# RHTO_02144, 37S ribosomal protein s5 in Rhodotorula toruloides

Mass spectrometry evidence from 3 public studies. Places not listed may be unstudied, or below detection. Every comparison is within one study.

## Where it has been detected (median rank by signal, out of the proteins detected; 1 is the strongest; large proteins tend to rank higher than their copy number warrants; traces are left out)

- cultured cells; no. 1300 of 2800 (3 studies, 970 to 1800)

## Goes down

- xylose vs glucose as sole carbon source, in Rhodotorula toruloides CBS 14 cells grown in batch bioreactor cultures under nitrogen limitation: 1.6x (n=3)
- 120 h stationary phase vs 48 h exponential phase, in Rhodotorula toruloides cells grown on xylose in batch bioreactors: 2.3x (n=3)
- 168 h late stationary phase vs 48 h exponential phase, in Rhodotorula toruloides cells grown on xylose in batch bioreactors: 2x (n=3)